XP_003357800.1, ras-related protein Rab-18 isoform X1, Sus scrofa

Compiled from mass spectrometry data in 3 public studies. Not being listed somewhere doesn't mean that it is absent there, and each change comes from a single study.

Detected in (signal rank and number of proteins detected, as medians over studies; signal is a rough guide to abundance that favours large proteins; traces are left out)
* muscle satellite cells	rank 900 of 2700 (1 study)
* skeletal muscle (upper arm)	rank 840 of 1600 (1 study)
* skeletal muscle (thigh)	rank 940 of 1700 (1 study)
* heart	rank 1100 of 1700 (1 study)